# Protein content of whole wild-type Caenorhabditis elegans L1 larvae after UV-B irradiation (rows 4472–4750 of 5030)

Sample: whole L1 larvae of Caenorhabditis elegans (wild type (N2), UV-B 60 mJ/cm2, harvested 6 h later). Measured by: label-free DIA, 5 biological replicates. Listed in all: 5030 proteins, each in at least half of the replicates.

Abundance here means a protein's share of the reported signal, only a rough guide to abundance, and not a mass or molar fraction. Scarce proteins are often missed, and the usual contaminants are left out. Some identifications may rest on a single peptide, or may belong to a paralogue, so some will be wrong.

| symbol | description | amount (ppm) |
| --- | --- | --- |
| CELE_M01E5.3 | RNase NYN domain-containing protein | 6.9 |
| perm-5 | PERMeable eggshell | 6.9 |
| gpa-18 | G Protein, Alpha subunit | 6.9 |
| CELE_F56A8.5 | F-box domain-containing protein | 6.8 |
| CELE_M18.3 | Asparagine synthetase domain-containing protein | 6.8 |
| oxi-1 | OXidative stress Induced | 6.8 |
| pho-8 | Intestinal acid PHOsphatase | 6.8 |
| CELE_F53H8.3 | Major facilitator superfamily (MFS) profile domain-containing protein | 6.7 |
| CELE_F53C11.4 | SH2 domain-containing protein | 6.7 |
| fbxa-59 | F-box A protein | 6.7 |
| gst-37 | Glutathione S-Transferase | 6.7 |
| rabx-5 | RAB eXchange factor | 6.7 |
| CELE_M01F1.9 | Arrestin_N domain-containing protein | 6.7 |
| ins-1 | INSulin related | 6.6 |
| lact-1 | Beta-LACTamase domain containing | 6.6 |
| cept-1 | Choline/EthanolaminePhosphoTransferase | 6.6 |
| col-99 | Putative cuticle collagen 99 | 6.6 |
| C03H5.5 | TPR_REGION domain-containing protein | 6.6 |
| fbxa-44 | F-box A protein | 6.5 |
| CELE_F26A1.13 | Smr domain-containing protein | 6.5 |
| slc-17.4 | SLC (SoLute Carrier) homolog | 6.5 |
| nmtn-1 | NeMiTiN (Neuronal enriched MAP interacting protein) homolog | 6.5 |
| rskn-1 | Putative ribosomal protein S6 kinase alpha-1 | 6.5 |
| CELE_R10H10.4 | DUF3149 domain-containing protein | 6.5 |
| nfm-1 | NeuroFibroMatosis homolog | 6.5 |
| CELE_F20D6.5 | CHK kinase-like domain-containing protein | 6.5 |
| C28G1.6 | RING-type domain-containing protein | 6.4 |
| zen-4 | Kinesin-like protein | 6.4 |
| fbxa-219 | F-box A protein | 6.4 |
| C53D6.6 | HAT C-terminal dimerisation domain-containing protein | 6.4 |
| CELE_Y32H12A.7 | ABC1 atypical kinase-like domain-containing protein | 6.4 |
| acs-9 | Fatty Acid CoA Synthetase family | 6.4 |
| thk-1 | Thymidine kinase | 6.4 |
| unc-129 | BMP-like protein unc-129 | 6.4 |
| ncs-3 | Neuronal Calcium Sensor family | 6.3 |
| clp-2 | CaLPain family | 6.3 |
| CELE_Y41E3.1 | Sulfatase domain-containing protein | 6.3 |
| CELE_F16F9.4 | Alpha/beta hydrolase fold-3 domain-containing protein | 6.3 |
| CELE_Y105E8B.6 | BZIP domain-containing protein | 6.3 |
| fipr-2 | FIP (Fungus-Induced Protein) Related | 6.3 |
| C09H10.10 | FHA domain-containing protein | 6.3 |
| C07E3.9 | Phospholipase A(2) | 6.3 |
| smg-7 | DNA/RNA-binding domain-containing protein | 6.3 |
| edg-1 | Protein edg-1 | 6.3 |
| C35B1.7 | Neuropeptide-Like Protein | 6.3 |
| aqp-11 | Aquaporin | 6.3 |
| glb-15 | GLoBin related | 6.3 |
| CELE_K04C2.3 | Nucleoporin | 6.3 |
| egrh-3 | EGR (Early Growth factor Response factor) Homolog | 6.2 |
| lon-2 | LONg | 6.2 |
| hlh-2 | Helix-loop-helix protein hlh-2 | 6.2 |
| fbxc-54 | F-box C protein | 6.2 |
| adt-2 | A disintegrin and metalloproteinase with thrombospondin motifs adt-2 | 6.2 |
| CELE_Y70C5A.3 | DUF38 domain-containing protein | 6.2 |
| tmc-2 | Transmembrane channel-like protein 2 | 6.1 |
| C23H4.7 | Carboxylic ester hydrolase | 6.1 |
| C33A12.19 | Neuropeptide-Like Protein | 6.1 |
| CELE_F52D10.6 | FYVE, RhoGEF and PH domain-containing protein 6 | 6.1 |
| CELE_Y106G6G.2 | SEC7 domain-containing protein | 6 |
| CELE_Y105C5B.19 | Major sperm protein | 6 |
| ugt-51 | UDP-GlucuronosylTransferase | 6 |
| C53A5.6 | RING-type domain-containing protein | 6 |
| nhr-64 | Nuclear hormone receptor family member nhr-64 | 6 |
| pnc-2 | Pyrazinamidase and NiCotinamidase | 6 |
| CELE_W10D9.6 | Mediator of RNA polymerase II transcription subunit 21 | 6 |
| CELE_E01B7.2 | Uncharacterized protein | 6 |
| unc-9 | Innexin unc-9 | 5.9 |
| CELE_F07C6.4 | FERM domain-containing protein | 5.9 |
| nlp-41 | Neuropeptide-Like Protein | 5.9 |
| gst-29 | Glutathione S-Transferase | 5.9 |
| CELE_K11E4.2 | SH2 domain-containing protein | 5.9 |
| C07G3.10 | Fatty-acid and retinol-binding protein 1 | 5.9 |
| CELE_K07D4.5 | S-protein homolog | 5.9 |
| CELE_T06E6.10 | TIL domain-containing protein | 5.9 |
| klu-2 | KLUmpfuss related | 5.9 |
| zgpa-1 | Zinc finger G-PAtch domain-containing protein homolog | 5.9 |
| CELE_Y75B8A.6 | CXXC-type domain-containing protein | 5.9 |
| hyl-1 | Ceramide synthase hyl-1 | 5.8 |
| CELE_ZC328.3 | VASt domain-containing protein | 5.8 |
| CELE_K08E4.2 | Glycolipid transfer protein domain-containing protein | 5.8 |
| CELE_T28D9.3 | Phosphatidic acid phosphatase type 2/haloperoxidase domain-containing protein | 5.8 |
| CELE_Y116A8C.10 | Rab-like protein 3 | 5.8 |
| CELE_T26A5.8 | DNA polymerase epsilon subunit 3 | 5.8 |
| nlp-53 | Neuropeptide-Like Protein | 5.8 |
| let-23 | Receptor tyrosine-protein kinase let-23 | 5.8 |
| rabs-5 | RABenoSyn (Trafficking protein) homolog | 5.8 |
| vps-50 | Related to yeast Vacuolar Protein Sorting factor | 5.8 |
| madf-4 | MADF domain transcription factor | 5.8 |
| CELE_F53F1.6 | Protein containing ALS2cr12 (ALS2CR12) signature | 5.7 |
| CELE_Y57G11C.22 | PRKCA-binding protein | 5.7 |
| inx-1 | Innexin | 5.7 |
| CELE_Y111B2A.3 | Helicase sen1 | 5.7 |
| CELE_K01F9.2 | Uncharacterized protein | 5.7 |
| pgp-12 | P-GlycoProtein related | 5.7 |
| unc-31 | Uncharacterized protein | 5.7 |
| CELE_F26H9.2 | Phosphatase and actin regulator 2 | 5.7 |
| CELE_T07F12.2 | PA domain-containing protein | 5.7 |
| CELE_Y59C2A.3 | Trichohyalin | 5.6 |
| nhr-32 | Nuclear Hormone Receptor family | 5.6 |
| san-1 | BUB1 N-terminal domain-containing protein | 5.6 |
| CELE_ZK262.2 | Fungal lipase-type domain-containing protein | 5.6 |
| oga-1 | O-GlcNAc selective N-Acetyl-beta-D-glucosaminidase (O-GlcNAcase) | 5.5 |
| CELE_F30A10.3 | Kinase | 5.5 |
| faah-3 | Fatty Acid Amide Hydrolase homolog | 5.5 |
| CELE_F01F1.11 | PAP-associated domain-containing protein | 5.5 |
| C04F12.8 | Protein-tyrosine-phosphatase | 5.5 |
| CELE_ZK418.5 | BOS complex subunit TMEM147 | 5.5 |
| cft-1 | Cystic Fibrosis Transmembrane conductance regulator homolog | 5.5 |
| orc-3 | ORC (Origin Recognition Complex) subunit | 5.5 |
| cyp-35c1 | CYtochrome P450 family | 5.5 |
| CELE_Y41C4A.8 | DUF3105 domain-containing protein | 5.5 |
| ift-81 | IFT (Chlamydomonas IntraFlagellar Transport) homolog | 5.4 |
| scl-24 | SCP-Like extracellular protein | 5.4 |
| CELE_W02H5.2 | SOCS box domain-containing protein | 5.4 |
| lsy-12 | Histone acetyltransferase lsy-12 | 5.4 |
| CELE_F26F4.9 | Glutaredoxin domain-containing protein | 5.3 |
| CELE_F54E7.9 | N-terminal methionine N(alpha)-acetyltransferase NatE | 5.3 |
| CELE_Y47H9C.1 | CUB_2 domain-containing protein | 5.3 |
| attf-6 | AT hook Transcription Factor family | 5.3 |
| taf-6.1 | TAF (TBP-associated transcription factor) family | 5.3 |
| C50F4.6 | Cold-shock protein | 5.3 |
| CELE_F38E9.1 | PLCXc domain-containing protein | 5.3 |
| CELE_Y51H7C.5 | Fe2OG dioxygenase domain-containing protein | 5.3 |
| CELE_W08G11.3 | Trichohyalin | 5.3 |
| vps-54 | Vacuolar protein sorting-associated protein 54 | 5.2 |
| C44C1.6 | Neuropeptide-Like Protein | 5.2 |
| CELE_F10G7.9 | C3H1-type domain-containing protein | 5.2 |
| C04F12.5 | Activin_recp domain-containing protein | 5.2 |
| C01B4.7 | MFS domain-containing protein | 5.2 |
| CELE_T05A12.3 | Protein SPT2 homolog | 5.2 |
| rhgf-1 | RHo Guanine nucleotide exchange Factor | 5.2 |
| tbc-20 | TBC (Tre-2/Bub2/Cdc16) domain family | 5.2 |
| CELE_K07A1.15 | Sm domain-containing protein | 5.1 |
| slc-25a26 | SLC (SoLute Carrier) homolog | 5.1 |
| CELE_F17H10.1 | GPI inositol-deacylase | 5.1 |
| CELE_Y67H2A.2 | Kelch domain-containing protein 10 | 5.1 |
| oac-59 | O-ACyltransferase homolog | 5.1 |
| CELE_M01G5.1 | Casc1_N domain-containing protein | 5.1 |
| gen-1 | GEN1 Holliday junction resolvase homolog | 5.1 |
| C25H3.17 | PET117 cytochrome c oxidase chaperone | 5.1 |
| col-166 | COLlagen | 5 |
| CELE_ZK154.4 | Uncharacterized protein | 5 |
| C26E6.12 | OBG-type G domain-containing protein | 5 |
| trak-1 | TRAK1 and TRAK2 related | 5 |
| col-93 | COLlagen | 5 |
| CELE_K10B3.1 | Small EDRK-rich factor-like N-terminal domain-containing protein | 4.9 |
| CELE_W03G1.5 | PB1 domain-containing protein | 4.9 |
| CELE_Y9C9A.1 | Vitelline membrane outer layer protein 1 | 4.9 |
| CELE_R10F2.5 | Cytochrome P450 | 4.9 |
| imp-1 | IntraMembrane Protease (IMPAS) family | 4.9 |
| lid-1 | Abhydrolase domain-containing protein lid-1 | 4.9 |
| sago-2 | Piwi-like protein | 4.9 |
| CELE_F09C6.1 | Inducible FAScin Domain containing | 4.9 |
| hrg-2 | Cadmium-inducible lysosomal protein CDR-5 | 4.9 |
| CELE_Y45G5AM.9 | Aftiphilin clathrin-binding box domain-containing protein | 4.9 |
| glb-7 | GLoBin related | 4.8 |
| nlp-16 | Neuropeptide-Like Protein | 4.8 |
| eng-1 | Endo-b-N-acetylGlucosaminidase | 4.8 |
| CELE_F43H9.3 | Poly(A) RNA polymerase mitochondrial-like central palm domain-containing protein | 4.8 |
| CELE_F58H1.8 | Uncharacterized protein | 4.8 |
| CELE_F35C11.6 | Uncharacterized protein | 4.8 |
| CELE_R06C1.6 | Uncharacterized protein | 4.8 |
| C33D9.6 | Protein CASP | 4.8 |
| tbc-18 | TBC (Tre-2/Bub2/Cdc16) domain family | 4.8 |
| CELE_F27D4.6 | C2H2-type domain-containing protein | 4.8 |
| CELE_F53A10.2 | Rap-GAP domain-containing protein | 4.8 |
| CELE_F59A6.5 | Phorbol-ester/DAG-type domain-containing protein | 4.8 |
| C44F1.1 | Uncharacterized protein | 4.8 |
| CELE_K09E9.4 | NET domain-containing protein | 4.7 |
| cup-14 | RUN domain-containing protein | 4.6 |
| CELE_F40G12.6 | T20D4.11-like domain-containing protein | 4.6 |
| clec-227 | C-type LECtin | 4.6 |
| CELE_T20D3.5 | Solute carrier family 25 member 51 | 4.6 |
| CELE_ZK131.11 | Neogenin_C domain-containing protein | 4.6 |
| CELE_Y106G6G.6 | Uncharacterized protein | 4.5 |
| mut-2 | MUTator | 4.5 |
| CELE_F55C12.5 | SMP-LTD domain-containing protein | 4.5 |
| C03H12.1 | Thioredoxin domain-containing protein | 4.5 |
| CELE_K05F1.10 | TIL domain-containing protein | 4.5 |
| CELE_R11.2 | Neuropeptide-Like Protein | 4.5 |
| CELE_F35D2.3 | EGF-like domain-containing protein | 4.5 |
| ztf-29 | Zinc finger putative Transcription Factor family | 4.5 |
| B0336.7 | THAP-type domain-containing protein | 4.5 |
| CELE_T01C1.4 | Ovule protein | 4.5 |
| CELE_ZC581.9 | Protein kinase domain-containing protein | 4.5 |
| dnj-8 | DNaJ domain (Prokaryotic heat shock protein) | 4.4 |
| phat-1 | PHAryngeal gland Toxin-related | 4.4 |
| ipla-7 | Intracelllar PhosphoLipase A family | 4.4 |
| CELE_Y40B1A.2 | Uncharacterized protein | 4.4 |
| zipt-2.4 | Zrt (ZRT), Irt-(IRT-) like Protein Transporter | 4.4 |
| CELE_T24D1.2 | RING-type domain-containing protein | 4.4 |
| C39D10.3 | ethanolamine-phosphate cytidylyltransferase | 4.4 |
| B0001.5 | MABP domain-containing protein | 4.3 |
| CELE_W10D9.3 | MKRN2 opposite strand protein-like C-terminal domain-containing protein | 4.3 |
| CELE_H01G02.1 | Apple domain-containing protein | 4.3 |
| abl-1 | Tyrosine-protein kinase abl-1 | 4.3 |
| C50F4.9 | Cocaine- and amphetamine-regulated transcript protein | 4.3 |
| che-2 | CHE-2 protein | 4.3 |
| tat-2 | Phospholipid-transporting ATPase | 4.3 |
| C04E6.13 | Neuropeptide-Like Protein | 4.2 |
| nphp-4 | NePHronoPhthisis (Human kidney disease) homolog | 4.2 |
| hot-2 | Homolog of Odr-2 (Two) | 4.2 |
| CELE_D1053.4 | Activin types I and II receptor domain-containing protein | 4.2 |
| tag-293 | ShKT domain-containing protein | 4.2 |
| CELE_K05B2.4 | Acyl-coenzyme A thioesterase 1-like | 4.2 |
| nlp-19 | Neuropeptide-Like Protein | 4.2 |
| C07D10.5 | PAP-associated domain-containing protein | 4.2 |
| C01B10.4 | Carboxylesterase type B domain-containing protein | 4.1 |
| CELE_K07D4.9 | Secreted protein | 4.1 |
| CELE_DH11.2 | F-box domain-containing protein | 4.1 |
| CELE_R151.1 | Protein kinase domain-containing protein | 4.1 |
| CELE_T22C8.3 | C2H2-type domain-containing protein | 4.1 |
| CELE_F48E3.9 | Trichohyalin | 4.1 |
| rga-4 | Rho GTPase Activating protein | 4.1 |
| gap-3 | GTPase Activating Protein family | 4.1 |
| C04E6.11 | RAP domain-containing protein | 4.1 |
| CELE_K09H9.2 | Sister chromatid cohesion protein DCC1 | 4.1 |
| C34B7.2 | SAC domain-containing protein | 4.1 |
| athp-2 | AT Hook plus PHD finger transcription factor | 4 |
| CELE_F56C11.6 | Carboxylic ester hydrolase | 4 |
| capg-2 | CAP-G condensin subunit | 4 |
| eri-12 | Enhanced RNAI (RNA interference) | 4 |
| CELE_F52B5.7 | C2H2-type domain-containing protein | 4 |
| CELE_M01E5.2 | Mitochondrial ribosome-associated GTPase 2 | 4 |
| fbxa-190 | F-box A protein | 4 |
| cyp-32a1 | CYtochrome P450 family | 4 |
| fbxa-143 | F-box A protein | 4 |
| CELE_Y94H6A.12 | peptidyl-tRNA hydrolase | 4 |
| bra-1 | BMP Receptor Associated protein family | 4 |
| CELE_R13D7.2 | T20D4.11-like domain-containing protein | 3.9 |
| CELE_F37B12.3 | ditrans,polycis-polyprenyl diphosphate synthase [(2E,6E)-farnesyldiphosphate specific] | 3.9 |
| CELE_Y48G10A.2 | RING-type E3 ubiquitin transferase | 3.9 |
| C30H6.12 | BESS domain-containing protein | 3.9 |
| C49A9.3 | Uncharacterized protein | 3.9 |
| CELE_Y53F4B.21 | HEPN_LA2681 domain-containing protein | 3.9 |
| nhr-61 | Nuclear hormone receptor family member nhr-61 | 3.9 |
| lips-11 | LIPaSe related | 3.9 |
| cpd-1 | CarboxyPeptidase D family | 3.8 |
| CELE_R90.1 | Protein kinase domain-containing protein | 3.8 |
| plc-1 | Phosphoinositide phospholipase C | 3.8 |
| hot-3 | Homolog of Odr-2 (Two) | 3.7 |
| CELE_Y7A5A.2 | Uncharacterized protein | 3.7 |
| bus-17 | Hexosyltransferase | 3.7 |
| ugt-50 | Putative UDP-glucuronosyltransferase ugt-50 | 3.7 |
| pifk-1 | PhosphoInositide Four Kinase (PI-4 Kinase) | 3.7 |
| CELE_ZK1290.13 | MARVEL domain-containing protein | 3.7 |
| CELE_F13G3.7 | SLC (SoLute Carrier) homolog | 3.7 |
| CELE_Y43B11AR.3 | TruB_N domain-containing protein | 3.7 |
| dhhc-14 | Palmitoyltransferase | 3.7 |
| abf-5 | ABF-5 | 3.6 |
| prx-1 | PeRoXisome assembly factor | 3.6 |
| CELE_F57G8.5 | Cation/H+ exchanger transmembrane domain-containing protein | 3.6 |
| CELE_ZK792.1 | Acid phosphatase-like protein 2 | 3.6 |
| CELE_F47G4.4 | WD_REPEATS_REGION domain-containing protein | 3.6 |
| CELE_ZC239.15 | BTB domain-containing protein | 3.6 |
| blos-7 | BLOC (Biogenesis of Lysosome-related Organelles Complex) and n | 3.6 |
| C06C3.4 | Secreted protein | 3.6 |
| ugt-64 | UDP-GlucuronosylTransferase | 3.5 |
| lag-1 | Suppressor of hairless protein homolog | 3.5 |
| sym-2 | RNA-binding protein sym-2 | 3.5 |
| oxa-1 | OXA mitochondrial inner membrane insertase homolog | 3.5 |
| marc-6 | MARCH (Membrane-Associated Ring finger (C3HC4)) homolog | 3.5 |
| CELE_W02G9.4 | CUB domain-containing protein | 3.5 |
| CELE_F14B8.6 | Uncharacterized protein | 3.5 |
| CELE_M04C3.2 | SNF2 N-terminal domain-containing protein | 3.5 |
| CELE_F43H9.4 | Glycine N-acyltransferase-like protein | 3.5 |
| CELE_F15A8.6 | Carboxylic ester hydrolase | 3.4 |
| cyp-33e1 | CYtochrome P450 family | 3.4 |
| trpl-2 | TRP-channel-Like | 3.4 |
| adm-2 | Disintegrin and metalloproteinase domain-containing protein adm-2 | 3.4 |
| nyn-1 | NYN domain ribonuclease homolog | 3.4 |
| CELE_R09H10.2 | Methyltransferase FkbM domain-containing protein | 3.4 |
| CELE_Y48G8AL.13 | TLC domain-containing protein | 3.4 |
| fbxa-99 | F-box A protein | 3.4 |
| nlp-13 | Neuropeptide-Like Protein | 3.4 |
| CELE_F47B8.2 | Uncharacterized protein | 3.4 |
| C38C3.10 | Secreted RxLR effector peptide protein | 3.3 |
| lron-15 | ELRR (Extracellular Leucine-Rich Repeat) ONly | 3.3 |
| CELE_T10B10.4 | Glycine N-acyltransferase-like protein | 3.3 |